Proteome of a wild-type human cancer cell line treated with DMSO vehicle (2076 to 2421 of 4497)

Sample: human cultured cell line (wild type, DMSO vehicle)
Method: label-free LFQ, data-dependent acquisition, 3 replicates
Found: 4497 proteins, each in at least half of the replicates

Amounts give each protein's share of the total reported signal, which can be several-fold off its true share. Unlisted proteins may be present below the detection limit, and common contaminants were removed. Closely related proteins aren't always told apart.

rank	gene name	protein	share (ppm)	detected in
2076	MTA1	Metastasis-associated protein MTA1	39	3/3
2077	SCAF4	SR-related and CTD-associated factor 4	39	3/3
2078	KGD4	Alpha-ketoglutarate dehydrogenase component 4	39	3/3
2079	IPO11	Importin-11	39	3/3
2080	SGPL1	Sphingosine-1-phosphate lyase 1	39	3/3
2081	GABARAPL2	Gamma-aminobutyric acid receptor-associated protein-like 2	39	3/3
2082	EIF2B4	Translation initiation factor eIF2B subunit delta	39	3/3
2083	UFD1	Ubiquitin recognition factor in ER-associated degradation protein 1	39	3/3
2084	CASP8	Caspase-8	39	3/3
2085	WDR75	WD repeat-containing protein 75	38	3/3
2086	DHX29	ATP-dependent RNA helicase DHX29	38	3/3
2087	NRAS	GTPase NRas	38	3/3
2088	NOP14	Nucleolar protein 14	38	3/3
2089	NUDT16L1	Tudor-interacting repair regulator protein	38	3/3
2090	RNF20	E3 ubiquitin-protein ligase BRE1A	38	3/3
2091	NDUFB9	NADH dehydrogenase [ubiquinone] 1 beta subcomplex subunit 9	38	3/3
2092	UFL1	E3 UFM1-protein ligase 1	38	3/3
2093	PDE12	2',5'-phosphodiesterase 12	38	3/3
2094	BID	BH3-interacting domain death agonist	38	3/3
2095	EFHD2	EF-hand domain-containing protein D2	38	3/3
2096	SCARB1	Scavenger receptor class B member 1	38	3/3
2097	POLR2I	DNA-directed RNA polymerase II subunit RPB9	38	3/3
2098	TMTC3	Protein O-mannosyl-transferase TMTC3	38	3/3
2099	FIP1L1	Pre-mRNA 3'-end-processing factor FIP1	38	3/3
2100	ACBD3	Golgi resident protein GCP60	38	3/3
2101	ADPGK	ADP-dependent glucokinase	38	3/3
2102	SLK	STE20-like serine/threonine-protein kinase	38	3/3
2103	ACADSB	Short/branched chain specific acyl-CoA dehydrogenase, mitochondrial	38	3/3
2104	BRD4	Bromodomain-containing protein 4	38	3/3
2105	HLTF	Helicase-like transcription factor	38	3/3
2106	EXOSC9	Exosome complex component RRP45	38	3/3
2107	POLR1G	DNA-directed RNA polymerase I subunit RPA34	38	3/3
2108	RPE	Ribulose-phosphate 3-epimerase	38	3/3
2109	ZW10	Centromere/kinetochore protein zw10 homolog	38	3/3
2110	GCLM	Glutamate--cysteine ligase regulatory subunit	38	3/3
2111	SDF4	45 kDa calcium-binding protein	38	3/3
2112	SRC	Proto-oncogene tyrosine-protein kinase Src	38	3/3
2113	DNAJC3	DnaJ homolog subfamily C member 3	38	3/3
2114	SPOUT1	28S rRNA (uridine-N(3))-methyltransferase	38	3/3
2115	PON2	Serum paraoxonase/arylesterase 2	38	3/3
2116	TMEM214	Transmembrane protein 214	38	3/3
2117	ELP1	Elongator complex protein 1	37	3/3
2118	NIF3L1	NIF3-like protein 1	37	3/3
2119	SPINT2	Kunitz-type protease inhibitor 2	37	3/3
2120	ATG3	Ubiquitin-like-conjugating enzyme ATG3	37	3/3
2121	SCIN	Scinderin	37	3/3
2122	ENAH	Protein enabled homolog	37	3/3
2123	RABGAP1	Rab GTPase-activating protein 1	37	3/3
2124	AAAS	Aladin	37	3/3
2125	NEMF	Ribosome quality control complex subunit NEMF	37	3/3
2126	FIBP	Acidic fibroblast growth factor intracellular-binding protein	37	3/3
2127	MRPL45	Large ribosomal subunit protein mL45	37	3/3
2128	UCK2	Uridine-cytidine kinase 2	37	3/3
2129	MAN1A1	Mannosyl-oligosaccharide 1,2-alpha-mannosidase IA	37	3/3
2130	DHX16	Pre-mRNA-splicing factor ATP-dependent RNA helicase DHX16	37	3/3
2131	IRS1	Insulin receptor substrate 1	37	3/3
2132	HMCES	Abasic site processing protein HMCES	37	3/3
2133	NTMT1	N-terminal Xaa-Pro-Lys N-methyltransferase 1	37	3/3
2134	LUC7L	Putative RNA-binding protein Luc7-like 1	37	3/3
2135	DDX59	Probable ATP-dependent RNA helicase DDX59	37	3/3
2136	EML4	Echinoderm microtubule-associated protein-like 4	37	3/3
2137	ITGA2	Integrin alpha-2	37	3/3
2138	MRPS17	Small ribosomal subunit protein uS17m	37	3/3
2139	EXOC4	Exocyst complex component 4	37	3/3
2140	CC2D1A	Coiled-coil and C2 domain-containing protein 1A	37	3/3
2141	ATP1B1	Sodium/potassium-transporting ATPase subunit beta-1	37	3/3
2142	MRPS6	Small ribosomal subunit protein bS6m	37	3/3
2143	YLPM1	YLP motif-containing protein 1	37	3/3
2144	LSM8	U6 snRNA-associated Sm-like protein LSm8	37	3/3
2145	LSR	Lipolysis-stimulated lipoprotein receptor	37	3/3
2146	UFC1	Ubiquitin-fold modifier-conjugating enzyme 1	36	3/3
2147	DNAAF10	Dynein axonemal assembly factor 10	36	3/3
2148	PRPS1	Ribose-phosphate pyrophosphokinase 1	36	3/3
2149	SACM1L	Phosphatidylinositol-3-phosphatase SAC1	36	3/3
2150	CLDN3	Claudin-3	36	3/3
2151	SDF2	Stromal cell-derived factor 2	36	3/3
2152	MYO6	Unconventional myosin-VI	36	3/3
2153	CD81	CD81 antigen	36	3/3
2154	CDK4	Cyclin-dependent kinase 4	36	3/3
2155	SLC25A15	Mitochondrial ornithine transporter 1	36	3/3
2156	THUMPD3	tRNA (guanine(6)-N(2))-methyltransferase THUMP3	36	3/3
2157	PPP1CC	Serine/threonine-protein phosphatase PP1-gamma catalytic subunit	36	3/3
2158	AACS	Acetoacetyl-CoA synthetase	36	3/3
2159	MRPL46	Large ribosomal subunit protein mL46	36	3/3
2160	SCARB2	Lysosome membrane protein 2	36	3/3
2161	BACC1	BPTF-associated chromatin complex component 1	36	3/3
2162	AKAP8	A-kinase anchor protein 8	36	3/3
2163	SUPV3L1	ATP-dependent RNA helicase SUPV3L1, mitochondrial	36	3/3
2164	ERGIC1	Endoplasmic reticulum-Golgi intermediate compartment protein 1	36	3/3
2165	NOC4L	Nucleolar complex protein 4 homolog	36	3/3
2166	MRPL23	Large ribosomal subunit protein uL23m	36	3/3
2167	DIABLO	Diablo IAP-binding mitochondrial protein	36	3/3
2168	NDUFA3	NADH dehydrogenase [ubiquinone] 1 alpha subcomplex subunit 3	36	3/3
2169	PIH1D1	PIH1 domain-containing protein 1	36	3/3
2170	SH3GL1	Endophilin-A2	36	3/3
2171	LMAN1	Protein ERGIC-53	36	3/3
2172	HIKESHI	Protein Hikeshi	36	3/3
2173	HOOK2	Protein Hook homolog 2	36	3/3
2174	OXA1L	Mitochondrial inner membrane protein OXA1L	36	3/3
2175	MRPL50	Large ribosomal subunit protein mL50	36	3/3
2176	NUDT1	Oxidized purine nucleoside triphosphate hydrolase	36	3/3
2177	NCBP2	Nuclear cap-binding protein subunit 2	36	3/3
2178	MPG	DNA-3-methyladenine glycosylase	36	3/3
2179	NOL3	Nucleolar protein 3	36	3/3
2180	NAA25	N-alpha-acetyltransferase 25, NatB auxiliary subunit	36	3/3
2181	PUM1	Pumilio homolog 1	36	3/3
2182	EXOSC8	Exosome complex component RRP43	36	3/3
2183	EIF2B5	Translation initiation factor eIF2B subunit epsilon	36	3/3
2184	NCLN	BOS complex subunit NCLN	35	3/3
2185	NDUFS8	NADH dehydrogenase [ubiquinone] iron-sulfur protein 8, mitochondrial	35	3/3
2186	AP1S1	AP-1 complex subunit sigma-1A	35	3/3
2187	DCAF7	DDB1- and CUL4-associated factor 7	35	3/3
2188	UTP15	U3 small nucleolar RNA-associated protein 15 homolog	35	3/3
2189	PNPO	Pyridoxine-5'-phosphate oxidase	35	3/3
2190	EDC3	Enhancer of mRNA-decapping protein 3	35	3/3
2191	COG4	Conserved oligomeric Golgi complex subunit 4	35	3/3
2192	TMEM165	Putative divalent cation/proton antiporter TMEM165	35	3/3
2193	FAM91A1	Protein FAM91A1	35	3/3
2194	RAB5A	Ras-related protein Rab-5A	35	3/3
2195	EEA1	Early endosome antigen 1	35	3/3
2196	CASP6	Caspase-6	35	3/3
2197	METTL13	eEF1A lysine and N-terminal methyltransferase	35	3/3
2198	LAS1L	Ribosomal biogenesis protein LAS1L	35	3/3
2199	NPTN	Neuroplastin	35	3/3
2200	NR2C2AP	Nuclear receptor 2C2-associated protein	35	3/3
2201	LSM14A	Protein LSM14 homolog A	35	3/3
2202	UBXN4	UBX domain-containing protein 4	35	3/3
2203	MRPS25	Small ribosomal subunit protein mS25	35	3/3
2204	CRTAP	Cartilage-associated protein	35	3/3
2205	TSPO	Translocator protein	35	3/3
2206	CLASP1	CLIP-associating protein 1	35	3/3
2207	PEX11B	Peroxisomal membrane protein 11B	35	3/3
2208	PPM1A	Protein phosphatase 1A	35	3/3
2209	LARP4	La-related protein 4	35	3/3
2210	STAT3	Signal transducer and activator of transcription 3	35	3/3
2211	COG6	Conserved oligomeric Golgi complex subunit 6	35	3/3
2212	ALDH16A1	Aldehyde dehydrogenase family 16 member A1	35	3/3
2213	COG2	Conserved oligomeric Golgi complex subunit 2	34	3/3
2214	TOMM34	Mitochondrial import receptor subunit TOM34	34	3/3
2215	CPSF2	Cleavage and polyadenylation specificity factor subunit 2	34	3/3
2216	PRP4K	Serine/threonine-protein kinase PRP4 homolog	34	3/3
2217	DDAH2	Putative hydrolase DDAH2	34	3/3
2218	GTF3C3	General transcription factor 3C polypeptide 3	34	3/3
2219	RTKN	Rhotekin	34	3/3
2220	NFU1	NFU1 iron-sulfur cluster scaffold homolog, mitochondrial	34	3/3
2221	ZC3H4	Zinc finger CCCH domain-containing protein 4	34	3/3
2222	ANKRD52	Serine/threonine-protein phosphatase 6 regulatory ankyrin repeat subunit C	34	3/3
2223	ALDH4A1	Delta-1-pyrroline-5-carboxylate dehydrogenase, mitochondrial	34	3/3
2224	MIX23	Protein MIX23	34	3/3
2225	HTT	Huntingtin	34	3/3
2226	MAGED2	Melanoma-associated antigen D2	34	3/3
2227	HACD2	Very-long-chain (3R)-3-hydroxyacyl-CoA dehydratase 2	34	3/3
2228	TFAP2C	Transcription factor AP-2 gamma	34	3/3
2229	TERF2IP	Telomeric repeat-binding factor 2-interacting protein 1	34	3/3
2230	LIG3	DNA ligase 3	34	3/3
2231	QRICH1	Transcriptional regulator QRICH1	34	3/3
2232	CD63	CD63 antigen	34	3/3
2233	MUC1	Mucin-1	34	3/3
2234	PIN4	Peptidyl-prolyl cis-trans isomerase NIMA-interacting 4	34	3/3
2235	ASMTL	Probable bifunctional dTTP/UTP pyrophosphatase/methyltransferase protein	34	3/3
2236	RBBP9	Serine hydrolase RBBP9	34	3/3
2237	RCL1	RNA 3'-terminal phosphate cyclase-like protein	34	3/3
2238	SPC24	Kinetochore protein Spc24	34	3/3
2239	CSNK2A2	Casein kinase II subunit alpha'	34	3/3
2240	DNAJC11	DnaJ homolog subfamily C member 11	33	3/3
2241	CYRIB	CYFIP-related Rac1 interactor B	33	3/3
2242	BIRC6	Dual E2 ubiquitin-conjugating enzyme/E3 ubiquitin-protein ligase BIRC6	33	2/3
2243	MTCH1	Mitochondrial carrier homolog 1	33	3/3
2244	PCID2	PCI domain-containing protein 2	33	3/3
2245	AHCYL1	S-adenosylhomocysteine hydrolase-like protein 1	33	3/3
2246	MRPL2	Large ribosomal subunit protein uL2m	33	3/3
2247	ARL6IP5	PRA1 family protein 3	33	3/3
2248	P4HA2	Prolyl 4-hydroxylase subunit alpha-2	33	3/3
2249	PBDC1	Protein PBDC1	33	3/3
2250	UBXN7	UBX domain-containing protein 7	33	3/3
2251	INPPL1	Phosphatidylinositol 3,4,5-trisphosphate 5-phosphatase 2	33	3/3
2252	NDUFA12	NADH dehydrogenase [ubiquinone] 1 alpha subcomplex subunit 12	33	3/3
2253	UTP4	U3 small nucleolar RNA-associated protein 4 homolog	33	3/3
2254	JAGN1	Protein jagunal homolog 1	33	3/3
2255	ARL6IP1	ADP-ribosylation factor-like protein 6-interacting protein 1	33	3/3
2256	TIMM13	Mitochondrial import inner membrane translocase subunit Tim13	33	3/3
2257	ANKRD35	Ankyrin repeat domain-containing protein 35	33	3/3
2258	PSPH	Phosphoserine phosphatase	33	3/3
2259	MRPL41	Large ribosomal subunit protein mL41	33	3/3
2260	CCNB1	G2/mitotic-specific cyclin-B1	33	3/3
2261	MRPS15	Small ribosomal subunit protein uS15m	33	3/3
2262	MAN2A1	Alpha-mannosidase 2	33	3/3
2263	LSS	Lanosterol synthase	33	3/3
2264	PKN1	Serine/threonine-protein kinase N1	33	3/3
2265	GAMT	Guanidinoacetate N-methyltransferase	33	3/3
2266	SCAF11	Protein SCAF11	32	3/3
2267	CMC2	COX assembly mitochondrial protein 2 homolog	32	3/3
2268	BRI3BP	BRI3-binding protein	32	3/3
2269	ATXN7L3B	Ataxin-7-like protein 3B	32	3/3
2270	AAGAB	Alpha- and gamma-adaptin-binding protein p34	32	3/3
2271	GBA1	Lysosomal acid glucosylceramidase	32	3/3
2272	FDX1	Adrenodoxin, mitochondrial	32	3/3
2273	CWC15	Spliceosome-associated protein CWC15 homolog	32	3/3
2274	RANBP3	Ran-binding protein 3	32	3/3
2275	TOMM7	Mitochondrial import receptor subunit TOM7 homolog	32	3/3
2276	BAIAP2	BAR/IMD domain-containing adapter protein 2	32	3/3
2277	MRPL15	Large ribosomal subunit protein uL15m	32	3/3
2278	SUN1	SUN domain-containing protein 1	32	3/3
2279	GADD45GIP1	Large ribosomal subunit protein mL64	32	3/3
2280	ARMC10	Armadillo repeat-containing protein 10	32	3/3
2281	SAR1B	Small COPII coat GTPase SAR1B	32	3/3
2282	MEMO1	Protein MEMO1	32	3/3
2283	CUX1	Homeobox protein cut-like 1	32	3/3
2284	MRPL43	Large ribosomal subunit protein mL43	32	3/3
2285	RBM22	Pre-mRNA-splicing factor RBM22	32	3/3
2286	NCAPD3	Condensin-2 complex subunit D3	32	3/3
2287	NDUFS6	NADH dehydrogenase [ubiquinone] iron-sulfur protein 6, mitochondrial	32	3/3
2288	ITPA	Inosine triphosphate pyrophosphatase	32	3/3
2289	COX17	Cytochrome c oxidase copper chaperone	32	3/3
2290	SEC62	Translocation protein SEC62	32	3/3
2291	CORO7	Coronin-7	32	3/3
2292	RABIF	Guanine nucleotide exchange factor MSS4	32	3/3
2293	GALE	UDP-glucose 4-epimerase	32	3/3
2294	ABHD14B	Putative protein-lysine deacylase ABHD14B	32	3/3
2295	NUP35	Nucleoporin NUP35	32	3/3
2296	MGST3	Glutathione S-transferase 3, mitochondrial	32	3/3
2297	OSBPL9	Oxysterol-binding protein-related protein 9	32	3/3
2298	ERGIC3	Endoplasmic reticulum-Golgi intermediate compartment protein 3	32	3/3
2299	CAST	Calpastatin	32	3/3
2300	PPP3R1	Calcineurin subunit B type 1	32	3/3
2301	STXBP2	Syntaxin-binding protein 2	32	3/3
2302	TRA2A	Transformer-2 protein homolog alpha	32	3/3
2303	THOC5	THO complex subunit 5	32	3/3
2304	ZFPL1	Zinc finger protein-like 1	32	3/3
2305	RRM2B	Ribonucleoside-diphosphate reductase subunit M2 B	31	3/3
2306	AKR1A1	Aldo-keto reductase family 1 member A1	31	3/3
2307	SMPD4	Sphingomyelin phosphodiesterase 4	31	3/3
2308	ANKRD17	Ankyrin repeat domain-containing protein 17	31	3/3
2309	GCLC	Glutamate--cysteine ligase catalytic subunit	31	3/3
2310	SULT1A4/SULT1A3	Sulfotransferase 1A4	31	3/3
2311	TIMELESS	Protein timeless homolog	31	3/3
2312	KNOP1	Lysine-rich nucleolar protein 1	31	3/3
2313	ZMYM2	Zinc finger MYM-type protein 2	31	3/3
2314	IK	Protein Red	31	3/3
2315	COG1	Conserved oligomeric Golgi complex subunit 1	31	3/3
2316	ABCB6	ATP-binding cassette sub-family B member 6	31	3/3
2317	NUP58	Nucleoporin p58/p45	31	3/3
2318	SKIC2	Superkiller complex protein 2	31	3/3
2319	OSBPL8	Oxysterol-binding protein-related protein 8	31	3/3
2320	PPCS	Phosphopantothenate--cysteine ligase	31	3/3
2321	KPNA1	Importin subunit alpha-5	31	3/3
2322	PTPRF	Receptor-type tyrosine-protein phosphatase F	31	3/3
2323	IRF2BP1	Interferon regulatory factor 2-binding protein 1	31	3/3
2324	RHOT2	Mitochondrial Rho GTPase 2	30	3/3
2325	SLTM	SAFB-like transcription modulator	30	3/3
2326	CWC27	Spliceosome-associated protein CWC27 homolog	30	3/3
2327	TXLNA	Alpha-taxilin	30	3/3
2328	DYNC1LI2	Cytoplasmic dynein 1 light intermediate chain 2	30	3/3
2329	MORC2	ATPase MORC2	30	3/3
2330	COG5	Conserved oligomeric Golgi complex subunit 5	30	3/3
2331	AKT1	RAC-alpha serine/threonine-protein kinase	30	3/3
2332	SQLE	Squalene monooxygenase	30	3/3
2333	SLC25A22	Mitochondrial glutamate carrier 1	30	3/3
2334	CAMK2G	Calcium/calmodulin-dependent protein kinase type II subunit gamma	30	3/3
2335	DCTN4	Dynactin subunit 4	30	3/3
2336	ACOX1	Peroxisomal acyl-coenzyme A oxidase 1	30	3/3
2337	GSK3B	Glycogen synthase kinase-3 beta	30	3/3
2338	NLE1	Notchless protein homolog 1	30	3/3
2339	NUP188	Nucleoporin NUP188	30	3/3
2340	ASAH1	Acid ceramidase	30	3/3
2341	LBR	Delta(14)-sterol reductase LBR	30	3/3
2342	HPCAL1	Hippocalcin-like protein 1	30	3/3
2343	SPPL2A	Signal peptide peptidase-like 2A	30	3/3
2344	PGM3	Phosphoacetylglucosamine mutase	30	3/3
2345	GOLPH3L	Golgi phosphoprotein 3-like	30	3/3
2346	GINS3	DNA replication complex GINS protein PSF3	30	3/3
2347	OCIAD1	OCIA domain-containing protein 1	30	3/3
2348	STAM	Signal transducing adapter molecule 1	30	3/3
2349	CHMP3	Charged multivesicular body protein 3	30	3/3
2350	COQ6	Ubiquinone biosynthesis monooxygenase COQ6, mitochondrial	30	3/3
2351	GTF3C5	General transcription factor 3C polypeptide 5	29	3/3
2352	EIF2D	Eukaryotic translation initiation factor 2D	29	3/3
2353	CNIH4	Protein cornichon homolog 4	29	3/3
2354	GET4	Golgi to ER traffic protein 4 homolog	29	3/3
2355	POLR1B	DNA-directed RNA polymerase I subunit RPA2	29	3/3
2356	ARID2	AT-rich interactive domain-containing protein 2	29	3/3
2357	OGFR	Opioid growth factor receptor	29	3/3
2358	AHCTF1	Protein ELYS	29	3/3
2359	ARPC5L	Actin-related protein 2/3 complex subunit 5-like protein	29	3/3
2360	SDHC	Succinate dehydrogenase cytochrome b560 subunit, mitochondrial	29	3/3
2361	AP2S1	AP-2 complex subunit sigma	29	3/3
2362	HLA-A	HLA class I histocompatibility antigen, A alpha chain	29	3/3
2363	HSDL2	Hydroxysteroid dehydrogenase-like protein 2	29	3/3
2364	YTHDC1	YTH domain-containing protein 1	29	3/3
2365	COX7B	Cytochrome c oxidase subunit 7B, mitochondrial	29	3/3
2366	EFL1	Elongation factor-like GTPase 1	29	3/3
2367	ERLIN1	Erlin-1	29	3/3
2368	DYNLT1	Dynein light chain Tctex-type 1	29	3/3
2369	RELA	Transcription factor p65	29	3/3
2370	PREX1	Phosphatidylinositol 3,4,5-trisphosphate-dependent Rac exchanger 1 protein	29	3/3
2371	IAH1	Isoamyl acetate-hydrolyzing esterase 1 homolog	29	3/3
2372	POFUT1	GDP-fucose protein O-fucosyltransferase 1	29	3/3
2373	EIF2B3	Translation initiation factor eIF2B subunit gamma	29	3/3
2374	MRPS30	Large ribosomal subunit protein mL65	29	3/3
2375	SSU72	RNA polymerase II subunit A C-terminal domain phosphatase SSU72	29	3/3
2376	MLF2	Myeloid leukemia factor 2	29	3/3
2377	HERC4	Probable E3 ubiquitin-protein ligase HERC4	29	3/3
2378	GLS	Glutaminase kidney isoform, mitochondrial	29	3/3
2379	NCBP3	Nuclear cap-binding protein subunit 3	29	3/3
2380	GBE1	1,4-alpha-glucan-branching enzyme	29	3/3
2381	NSUN5	28S rRNA (cytosine-C(5))-methyltransferase	29	3/3
2382	CPOX	Oxygen-dependent coproporphyrinogen-III oxidase, mitochondrial	29	3/3
2383	CTSA	Lysosomal protective protein	29	3/3
2384	FAH	Fumarylacetoacetase	28	3/3
2385	BCKDHA	2-oxoisovalerate dehydrogenase subunit alpha, mitochondrial	28	3/3
2386	FBXO22	F-box only protein 22	28	3/3
2387	MARK2	Serine/threonine-protein kinase MARK2	28	3/3
2388	NUP43	Nucleoporin Nup43	28	3/3
2389	GNL2	Nucleolar GTP-binding protein 2	28	3/3
2390	STX4	Syntaxin-4	28	3/3
2391	DNAJB6	DnaJ homolog subfamily B member 6	28	3/3
2392	TP53I3	Quinone oxidoreductase PIG3	28	3/3
2393	YTHDF1	YTH domain-containing family protein 1	28	3/3
2394	RPS6KA3	Ribosomal protein S6 kinase alpha-3	28	3/3
2395	SPAG9	C-Jun-amino-terminal kinase-interacting protein 4	28	3/3
2396	HPF1	Histone PARylation factor 1	28	3/3
2397	FKBP5	Peptidyl-prolyl cis-trans isomerase FKBP5	28	3/3
2398	KLHDC4	Kelch domain-containing protein 4	28	3/3
2399	UROD	Uroporphyrinogen decarboxylase	28	3/3
2400	SUN2	SUN domain-containing protein 2	28	3/3
2401	TCEAL4	Transcription elongation factor A protein-like 4	28	3/3
2402	LYSMD2	LysM and putative peptidoglycan-binding domain-containing protein 2	28	3/3
2403	SPTLC2	Serine palmitoyltransferase 2	28	3/3
2404	SCO1	Protein SCO1 homolog, mitochondrial	28	3/3
2405	SHPK	Sedoheptulokinase	28	3/3
2406	KIF2A	Kinesin-like protein KIF2A	28	3/3
2407	RPP38	Ribonuclease P protein subunit p38	28	3/3
2408	PAIP2	Polyadenylate-binding protein-interacting protein 2	28	3/3
2409	SMARCC1	SWI/SNF complex subunit SMARCC1	28	3/3
2410	PTPN2	Tyrosine-protein phosphatase non-receptor type 2	28	3/3
2411	SLC25A4	ADP/ATP translocase 1	28	3/3
2412	ATP6V0A1	V-type proton ATPase 116 kDa subunit a 1	28	3/3
2413	TCAF1	TRPM8 channel-associated factor 1	28	3/3
2414	MTX1	Metaxin-1	27	3/3
2415	SLC29A1	Equilibrative nucleoside transporter 1	27	3/3
2416	C11orf98	Uncharacterized protein C11orf98	27	3/3
2417	FOXK1	Forkhead box protein K1	27	3/3
2418	FTH1	Ferritin heavy chain	27	3/3
2419	ZNF638	Zinc finger protein 638	27	3/3
2420	SMARCB1	SWI/SNF-related matrix-associated actin-dependent regulator of chromatin subfamily B member 1	27	3/3
2421	TMEM97	Sigma intracellular receptor 2	27	3/3